# DUF4784_N domain-containing protein (BT_1856) in Bacteroides thetaiotaomicron

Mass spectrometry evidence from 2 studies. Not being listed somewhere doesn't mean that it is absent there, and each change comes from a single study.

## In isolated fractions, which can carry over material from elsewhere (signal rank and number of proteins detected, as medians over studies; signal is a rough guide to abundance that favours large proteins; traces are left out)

- cultured cells, membranes; rank 730 of 3200 (1 study)

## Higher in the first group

- rokA (glucokinase) deletion vs wild type — whole cells of Bacteroides thetaiotaomicron VPI-5482 — 1.6-fold (n=5)
- ppGpp0 in rokA deletion vs rokA deletion alone — whole cells of Bacteroides thetaiotaomicron VPI-5482 — 2-fold (n=5)
- rokA deletion in ppGpp0 background vs ppGpp0 alone — whole cells of Bacteroides thetaiotaomicron VPI-5482 — 3.8-fold (n=6)